Title: SUCLG2 Succinate--CoA ligase, Cavia porcellus

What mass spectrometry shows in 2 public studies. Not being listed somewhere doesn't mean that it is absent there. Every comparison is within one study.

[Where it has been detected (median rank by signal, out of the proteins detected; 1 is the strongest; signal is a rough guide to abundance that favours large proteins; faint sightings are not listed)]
sclera [no. 550 of 6100 (1 study)]
choroid [no. 620 of 6700 (1 study)]
cochlea [no. 780 of 1300 (1 study)]
retina [no. 3800 of 6600 (1 study)]